Microbial community proteins in Siberian permafrost sediment from 3.4 m depth (rows 1–265 of 530)

A permafrost core was drilled at Cape Chukochii on the East Siberian Sea coast. The layer at 3.4 m is late Pleistocene freshwater river sediment, frozen for roughly 26,000 years. Proteins were extracted directly from the sediment with a soil kit and identified by matching peptides to genes predicted from metagenomes sequenced from the same samples, so names come from automated annotation of uncultured organisms.

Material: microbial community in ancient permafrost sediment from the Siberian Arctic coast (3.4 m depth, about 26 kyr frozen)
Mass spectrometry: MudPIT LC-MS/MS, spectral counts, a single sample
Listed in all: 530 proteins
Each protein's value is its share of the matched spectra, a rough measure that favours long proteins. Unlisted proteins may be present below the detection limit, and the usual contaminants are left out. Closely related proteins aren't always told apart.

LLMDALKA_726002 (Valine--tRNA ligase): 16000 ppm; LLMDALKA_87125 (Periplasmic oligopeptide-binding protein): 13000 ppm; {LLMDALKA_1024423 (putative cold shock protein A,LLMDALKA_822797 putative cold shock protein A}): 9700 ppm; LLMDALKA_53669 (Oligopeptide-binding protein OppA): 7500 ppm; LLMDALKA_420753 (hypothetical protein): 7300 ppm; LLMDALKA_1060125 (Ribose import binding protein RbsB): 7300 ppm; LLMDALKA_151155 (hypothetical protein): 6500 ppm; LLMDALKA_956419 (hypothetical protein): 6500 ppm; LLMDALKA_364070 (Ribose import binding protein RbsB): 6500 ppm; LLMDALKA_1271986 (Acetaldehyde dehydrogenase 2): 6200 ppm; LLMDALKA_419145 (Leu/Ile/Val-binding protein): 6100 ppm; LLMDALKA_109538 (hypothetical protein): 5900 ppm; LLMDALKA_154528 (hypothetical protein): 5800 ppm; LLMDALKA_721259 (Outer membrane porin F): 5800 ppm.
LLMDALKA_586031 (D-xylose-binding periplasmic protein): 5600 ppm; LLMDALKA_285772 (hypothetical protein): 5400 ppm; LLMDALKA_337991 (Ribose import binding protein RbsB): 5300 ppm; LLMDALKA_18654 (hypothetical protein): 5200 ppm; LLMDALKA_63643 (hypothetical protein): 4900 ppm; LLMDALKA_617261 (Multiple sugar-binding periplasmic receptor ChvE): 4800 ppm; LLMDALKA_1244337 (Superoxide dismutase): 4800 ppm; LLMDALKA_148962 (Leu/Ile/Val-binding protein): 4800 ppm; LLMDALKA_883887 (hypothetical protein): 4600 ppm; LLMDALKA_138969 (Leu/Ile/Val-binding protein): 4600 ppm; LLMDALKA_674355 (Autoinducer 2-binding protein LsrB): 4600 ppm; LLMDALKA_231263 (Nickel-binding periplasmic protein): 4600 ppm; LLMDALKA_41339 (Long-chain-aldehyde dehydrogenase): 4500 ppm; LLMDALKA_613805 (hypothetical protein): 4400 ppm.
LLMDALKA_274503 (Membrane lipoprotein TmpC): 4400 ppm; LLMDALKA_479823 (hypothetical protein): 4400 ppm; LLMDALKA_448769 (Putative amino-acid ABC transporter-binding protein YhdW): 4400 ppm; LLMDALKA_1179624 (Ribose import binding protein RbsB): 4400 ppm; LLMDALKA_1025472 (Heme-binding protein A): 4400 ppm; LLMDALKA_195747 (Oligopeptide-binding protein AppA): 4200 ppm; LLMDALKA_1129350 (hypothetical protein): 4100 ppm; LLMDALKA_398094 (hypothetical protein): 4100 ppm; LLMDALKA_192258 (hypothetical protein): 4100 ppm; LLMDALKA_662739 (Multiple sugar-binding periplasmic protein SbpA): 4100 ppm; LLMDALKA_94382 (Oligopeptide-binding protein OppA): 4100 ppm; LLMDALKA_37448 (hypothetical protein): 4000 ppm; LLMDALKA_1168823 (Periplasmic murein peptide-binding protein): 4000 ppm; LLMDALKA_160505 (Methanol dehydrogenase [cytochrome c] subunit 1): 4000 ppm.
LLMDALKA_780535 (Outer membrane porin protein 32): 3900 ppm; LLMDALKA_1113040 (Leucine-, isoleucine-, valine-, threonine-, and alanine-binding protein): 3900 ppm; LLMDALKA_387264 (Oligopeptide-binding protein OppA): 3900 ppm; LLMDALKA_907524 (Ribose import binding protein RbsB): 3900 ppm; LLMDALKA_452129 (PEP-dependent dihydroxyacetone kinase, dihydroxyacetone-binding subunit DhaK): 3900 ppm; LLMDALKA_526655 (Putative amino-acid ABC transporter-binding protein YhdW): 3800 ppm; LLMDALKA_68925 (hypothetical protein): 3600 ppm; LLMDALKA_589231 (Nickel-binding periplasmic protein): 3600 ppm; LLMDALKA_545641 (Autoinducer 2-binding protein LsrB): 3600 ppm; LLMDALKA_1235785 (hypothetical protein): 3600 ppm; LLMDALKA_174126 (Superoxide dismutase): 3600 ppm; LLMDALKA_138797 (hypothetical protein): 3500 ppm; LLMDALKA_491400 (ABC transporter periplasmic-binding protein YtfQ): 3500 ppm; LLMDALKA_393412 (hypothetical protein): 3500 ppm.
LLMDALKA_633643 (hypothetical protein): 3400 ppm; LLMDALKA_290108 (Membrane lipoprotein TmpC): 3400 ppm; LLMDALKA_1100832 (hypothetical protein): 3400 ppm; LLMDALKA_919572 (hypothetical protein): 3400 ppm; LLMDALKA_1108347 (hypothetical protein): 3300 ppm; LLMDALKA_59486 (Oligopeptide-binding protein AppA): 3200 ppm; LLMDALKA_387339 (Ribose import binding protein RbsB): 3200 ppm; LLMDALKA_10373 (Leucine-, isoleucine-, valine-, threonine-, and alanine-binding protein): 3200 ppm; LLMDALKA_318491 (hypothetical protein): 3200 ppm; LLMDALKA_162413 (Transaldolase): 3200 ppm; LLMDALKA_65558 (Oligopeptide-binding protein OppA): 3200 ppm; LLMDALKA_375290 (Periplasmic dipeptide transport protein): 3200 ppm; LLMDALKA_346990 (hypothetical protein): 3200 ppm; LLMDALKA_1195546 (hypothetical protein): 3200 ppm.
LLMDALKA_191289 (hypothetical protein): 3100 ppm; LLMDALKA_1148922 (hypothetical protein): 3000 ppm; LLMDALKA_715875 (Superoxide dismutase): 3000 ppm; LLMDALKA_411462 (Oligopeptide-binding protein AppA): 2900 ppm; LLMDALKA_841023 (Membrane lipoprotein TmpC): 2900 ppm; LLMDALKA_108669 (hypothetical protein): 2900 ppm; LLMDALKA_349754 (Acetoacetate decarboxylase): 2900 ppm; LLMDALKA_388249 (Oligopeptide-binding protein OppA): 2900 ppm; LLMDALKA_447493 (hypothetical protein): 2900 ppm; LLMDALKA_639476 (hypothetical protein): 2800 ppm; LLMDALKA_610074 (Leu/Ile/Val-binding protein): 2700 ppm; LLMDALKA_736764 (Periplasmic dipeptide transport protein): 2700 ppm; LLMDALKA_299738 (Periplasmic oligopeptide-binding protein): 2700 ppm; LLMDALKA_235732 (hypothetical protein): 2700 ppm.
LLMDALKA_182460 (Aldose sugar dehydrogenase YliI): 2700 ppm; LLMDALKA_10510 (hypothetical protein): 2700 ppm; LLMDALKA_35188 (Autoinducer 2-binding protein LsrB): 2700 ppm; {LLMDALKA_308363 (hypothetical protein,LLMDALKA_311464 hypothetical protein}): 2700 ppm; LLMDALKA_850461 (hypothetical protein): 2700 ppm; LLMDALKA_1073809 (hypothetical protein): 2700 ppm; LLMDALKA_671085 (putative sugar-binding periplasmic protein): 2700 ppm; LLMDALKA_536107 (hypothetical protein): 2700 ppm; LLMDALKA_538679 (hypothetical protein): 2700 ppm; LLMDALKA_387928 (Ribose import binding protein RbsB): 2700 ppm; LLMDALKA_510895 (N-acetylmuramoyl-L-alanine amidase LytC): 2700 ppm; LLMDALKA_869483 (hypothetical protein): 2700 ppm; LLMDALKA_438853 (Acetaldehyde dehydrogenase 2): 2600 ppm; LLMDALKA_410081 (D-threitol-binding protein): 2500 ppm.
LLMDALKA_516680 (hypothetical protein): 2500 ppm; LLMDALKA_820086 (Catalase): 2500 ppm; LLMDALKA_522093 (hypothetical protein): 2400 ppm; LLMDALKA_437894 (hypothetical protein): 2400 ppm; LLMDALKA_676113 (Oligopeptide-binding protein AppA): 2400 ppm; LLMDALKA_181198 (Periplasmic dipeptide transport protein): 2400 ppm; LLMDALKA_1261286 (hypothetical protein): 2400 ppm; LLMDALKA_612938 (hypothetical protein): 2400 ppm; LLMDALKA_149627 (Leucine-, isoleucine-, valine-, threonine-, and alanine-binding protein): 2400 ppm; LLMDALKA_588119 (hypothetical protein): 2400 ppm; LLMDALKA_312203 (Peptidyl-prolyl cis-trans isomerase cyp18): 2400 ppm; LLMDALKA_775154 (Xylitol-binding protein): 2400 ppm; LLMDALKA_541845 (hypothetical protein): 2400 ppm; {LLMDALKA_508941 (Purine-binding protein,LLMDALKA_886799 Purine-binding protein}): 2400 ppm.
LLMDALKA_647906 (hypothetical protein): 2400 ppm; LLMDALKA_865002 (hypothetical protein): 2400 ppm; LLMDALKA_34111 (hypothetical protein): 2400 ppm; LLMDALKA_349755 (putative acetoacetate decarboxylase): 2400 ppm; LLMDALKA_504819 (putative arabinose-binding protein): 2400 ppm; LLMDALKA_930603 (Leu/Ile/Val-binding protein): 2400 ppm; LLMDALKA_863036 (hypothetical protein): 2400 ppm; LLMDALKA_156288 (hypothetical protein): 2300 ppm; LLMDALKA_220195 (hypothetical protein): 2300 ppm; LLMDALKA_219074 (hypothetical protein): 2300 ppm; LLMDALKA_1174611 (hypothetical protein): 2300 ppm; LLMDALKA_365860 (hypothetical protein): 2200 ppm; LLMDALKA_1042916 (hypothetical protein): 2200 ppm; LLMDALKA_795058 (ABC transporter glutamine-binding protein GlnH): 2200 ppm.
LLMDALKA_317593 (Nicotinate phosphoribosyltransferase pncB2): 2200 ppm; LLMDALKA_765032 (hypothetical protein): 2200 ppm; LLMDALKA_396834 (Membrane lipoprotein TmpC): 2200 ppm; LLMDALKA_366655 (Autoinducer 2-binding protein LsrB): 2200 ppm; LLMDALKA_1086995 (Leu/Ile/Val-binding protein): 2200 ppm; LLMDALKA_1105995 (Cold shock protein CspA): 2200 ppm; LLMDALKA_852323 (Membrane lipoprotein TmpC): 2200 ppm; LLMDALKA_144402 (hypothetical protein): 2200 ppm; LLMDALKA_954722 (hypothetical protein): 2200 ppm; LLMDALKA_907162 (ABC transporter glutamine-binding protein GlnH): 2200 ppm; LLMDALKA_664970 (Heme-binding protein A): 2200 ppm; LLMDALKA_60339 (hypothetical protein): 2200 ppm; LLMDALKA_323524 (Oligopeptide-binding protein AppA): 2200 ppm; LLMDALKA_616423 (hypothetical protein): 2200 ppm.
LLMDALKA_205957 (Solute-binding protein): 2200 ppm; LLMDALKA_296752 (hypothetical protein): 2200 ppm; LLMDALKA_568310 (Multiple sugar-binding periplasmic protein SbpA): 2100 ppm; LLMDALKA_1259354 (hypothetical protein): 2100 ppm; LLMDALKA_130816 (Outer membrane protein PagN): 2100 ppm; LLMDALKA_644467 (ABC transporter periplasmic-binding protein YtfQ): 2100 ppm; LLMDALKA_926679 (Malate dehydrogenase): 2100 ppm; LLMDALKA_1125015 (hypothetical protein): 2100 ppm; LLMDALKA_1027614 (hypothetical protein): 2100 ppm; LLMDALKA_833666 (Superoxide dismutase): 2000 ppm; LLMDALKA_962116 (hypothetical protein): 2000 ppm; LLMDALKA_610093 (Multiple sugar-binding periplasmic receptor ChvE): 2000 ppm; LLMDALKA_351335 (D-xylose-binding periplasmic protein): 2000 ppm; LLMDALKA_124775 (Glycine betaine/carnitine transport binding protein GbuC): 1900 ppm.
LLMDALKA_790617 (hypothetical protein): 1900 ppm; LLMDALKA_375596 (hypothetical protein): 1900 ppm; LLMDALKA_55171 (Dipeptide-binding protein DppE): 1900 ppm; LLMDALKA_1056700 (D-threitol-binding protein): 1900 ppm; LLMDALKA_198928 (Beta-alanine--pyruvate aminotransferase): 1900 ppm; LLMDALKA_77836 (Oligopeptide-binding protein OppA): 1900 ppm; LLMDALKA_665924 (Periplasmic murein peptide-binding protein): 1900 ppm; LLMDALKA_11204 (hypothetical protein): 1900 ppm; LLMDALKA_510800 (Periplasmic dipeptide transport protein): 1900 ppm; LLMDALKA_394314 (Heme-binding protein A): 1900 ppm; LLMDALKA_15575 (hypothetical protein): 1900 ppm; LLMDALKA_164927 (Leucine-specific-binding protein): 1900 ppm; LLMDALKA_889744 (Superoxide dismutase): 1900 ppm; LLMDALKA_264403 (D-xylose-binding periplasmic protein): 1900 ppm.
LLMDALKA_46713 (Leucine-, isoleucine-, valine-, threonine-, and alanine-binding protein): 1900 ppm; LLMDALKA_1191339 (hypothetical protein): 1900 ppm; LLMDALKA_88661 (Leu/Ile/Val-binding protein): 1800 ppm; LLMDALKA_15974 (hypothetical protein): 1800 ppm; LLMDALKA_83042 (hypothetical protein): 1800 ppm; LLMDALKA_116641 (Oligopeptide-binding protein OppA): 1800 ppm; LLMDALKA_693302 (Leucine-specific-binding protein): 1800 ppm; LLMDALKA_370986 (D-xylose-binding periplasmic protein): 1800 ppm; LLMDALKA_1270488 (Multiple sugar-binding periplasmic receptor ChvE): 1700 ppm; LLMDALKA_26256 (hypothetical protein): 1700 ppm; LLMDALKA_301680 (hypothetical protein): 1700 ppm; LLMDALKA_308416 (Autoinducer 2-binding protein LsrB): 1700 ppm; LLMDALKA_904443 (hypothetical protein): 1700 ppm; LLMDALKA_933530 (hypothetical protein): 1700 ppm.
LLMDALKA_942812 (hypothetical protein): 1700 ppm; {LLMDALKA_1045728 (hypothetical protein,LLMDALKA_307730 hypothetical protein}): 1700 ppm; LLMDALKA_537984 (Ribose import binding protein RbsB): 1700 ppm; LLMDALKA_979561 (hypothetical protein): 1700 ppm; LLMDALKA_685098 (Leucine-, isoleucine-, valine-, threonine-, and alanine-binding protein): 1700 ppm; LLMDALKA_834635 (Monocarboxylate 2-oxoacid-binding periplasmic protein): 1700 ppm; LLMDALKA_85680 (hypothetical protein): 1700 ppm; LLMDALKA_15172 (C-type polyheme cytochrome OmcC): 1700 ppm; LLMDALKA_134583 (Quinoprotein ethanol dehydrogenase): 1700 ppm; LLMDALKA_1145079 (hypothetical protein): 1700 ppm; LLMDALKA_113005 (Periplasmic oligopeptide-binding protein): 1700 ppm; LLMDALKA_185170 (hypothetical protein): 1700 ppm; LLMDALKA_304379 (putative ABC transporter-binding protein): 1700 ppm; LLMDALKA_34079 (hypothetical protein): 1700 ppm.
LLMDALKA_42587 (hypothetical protein): 1700 ppm; LLMDALKA_785185 (Cyclodextrin-binding protein): 1700 ppm; LLMDALKA_812758 (hypothetical protein): 1700 ppm; {LLMDALKA_1037439 (hypothetical protein,LLMDALKA_455383 hypothetical protein}): 1700 ppm; LLMDALKA_134496 (Leu/Ile/Val-binding protein): 1700 ppm; LLMDALKA_1221147 (Osmotically-inducible protein Y): 1700 ppm; LLMDALKA_1053905 (hypothetical protein): 1700 ppm; LLMDALKA_257579 (hypothetical protein): 1700 ppm; LLMDALKA_383007 (hypothetical protein): 1700 ppm; LLMDALKA_434474 (Ribose import binding protein RbsB): 1700 ppm; LLMDALKA_575024 (Putative amino-acid ABC transporter-binding protein YhdW): 1700 ppm; LLMDALKA_614949 (hypothetical protein): 1700 ppm; LLMDALKA_82488 (Monocarboxylate 2-oxoacid-binding periplasmic protein): 1700 ppm; LLMDALKA_345624 (hypothetical protein): 1600 ppm.
LLMDALKA_164355 (Multiple sugar-binding periplasmic receptor ChvE): 1600 ppm; LLMDALKA_595046 (hypothetical protein): 1600 ppm; LLMDALKA_1083999 (hypothetical protein): 1600 ppm; LLMDALKA_174930 (hypothetical protein): 1600 ppm; LLMDALKA_1270030 (ABC transporter periplasmic-binding protein YtfQ): 1600 ppm; LLMDALKA_545813 (Methanol dehydrogenase [cytochrome c] subunit 1): 1500 ppm; LLMDALKA_75740 (Oligopeptide-binding protein AppA): 1500 ppm; LLMDALKA_663577 (Riboflavin-binding protein RibY): 1500 ppm; LLMDALKA_760555 (hypothetical protein): 1500 ppm; LLMDALKA_1105779 (Putative amino-acid ABC transporter-binding protein YhdW): 1500 ppm; LLMDALKA_1182112 (Outer membrane protein): 1500 ppm; LLMDALKA_200730 (hypothetical protein): 1500 ppm; LLMDALKA_233446 (hypothetical protein): 1500 ppm; LLMDALKA_25139 (Periplasmic oligopeptide-binding protein): 1500 ppm.
LLMDALKA_484217 (hypothetical protein): 1500 ppm; LLMDALKA_636577 (L-cystine-binding protein FliY): 1500 ppm; LLMDALKA_650089 (GDP-perosamine synthase): 1500 ppm; LLMDALKA_678768 (Membrane lipoprotein TmpC): 1500 ppm; LLMDALKA_777521 (hypothetical protein): 1500 ppm; LLMDALKA_209948 (Vitamin B12 transporter BtuB): 1500 ppm; LLMDALKA_570777 (hypothetical protein): 1500 ppm; LLMDALKA_119546 (Outer membrane lipoprotein Omp16): 1500 ppm; LLMDALKA_15069 (Solute-binding protein): 1500 ppm; LLMDALKA_786816 (hypothetical protein): 1500 ppm; LLMDALKA_709766 (hypothetical protein): 1500 ppm; LLMDALKA_648736 (Membrane lipoprotein TmpC): 1500 ppm; LLMDALKA_513139 (Periplasmic murein peptide-binding protein): 1500 ppm; LLMDALKA_490726 (hypothetical protein): 1500 ppm.
LLMDALKA_397463 (Oligopeptide-binding protein OppA): 1500 ppm; LLMDALKA_378865 (Autoinducer 2-binding protein LsrB): 1500 ppm; LLMDALKA_312992 (Putative thiamine biosynthesis protein): 1500 ppm; LLMDALKA_244604 (hypothetical protein): 1500 ppm; LLMDALKA_216639 (hypothetical protein): 1500 ppm; LLMDALKA_1221247 (hypothetical protein): 1500 ppm; LLMDALKA_1188957 (hypothetical protein): 1500 ppm; LLMDALKA_1170149 (Outer membrane porin protein 32): 1500 ppm; LLMDALKA_1124246 (Oligopeptide-binding protein AppA): 1500 ppm; LLMDALKA_105873 (Leucine-, isoleucine-, valine-, threonine-, and alanine-binding protein): 1500 ppm; LLMDALKA_95858 (hypothetical protein): 1500 ppm; LLMDALKA_786515 (hypothetical protein): 1500 ppm; LLMDALKA_678812 (hypothetical protein): 1500 ppm; LLMDALKA_580370 (Exo-beta-D-glucosaminidase): 1500 ppm.
LLMDALKA_84332 (hypothetical protein): 1500 ppm; LLMDALKA_128529 (hypothetical protein): 1500 ppm; LLMDALKA_277286 (Leu/Ile/Val-binding protein): 1500 ppm; LLMDALKA_92973 (Glutathione-binding protein GsiB): 1500 ppm; LLMDALKA_01886 (Malate dehydrogenase): 1500 ppm; LLMDALKA_943424 (hypothetical protein): 1500 ppm; LLMDALKA_1157028 (ABC transporter periplasmic-binding protein YtfQ): 1500 ppm; LLMDALKA_188009 (hypothetical protein): 1500 ppm; LLMDALKA_938562 (hypothetical protein): 1500 ppm; LLMDALKA_870309 (hypothetical protein): 1500 ppm; LLMDALKA_1112201 (hypothetical protein): 1500 ppm; LLMDALKA_958715 (Leu/Ile/Val-binding protein): 1400 ppm; LLMDALKA_534810 (Heme-binding protein A): 1400 ppm.

Periplasmic substrate-binding proteins of ABC transporters for ribose, other sugars, oligopeptides and branched-chain amino acids, together with outer membrane porins, dominate the top of the list, as is common in soil and sediment metaproteomes. A cold shock protein and superoxide dismutase also rank high, consistent with stress adaptation in a frozen habitat. Values are each protein's share of the sample's total spectral counts, not absolute amounts. Many entries are annotated only as hypothetical proteins, and detecting a protein shows that it persists in the sediment but does not by itself prove current metabolic activity.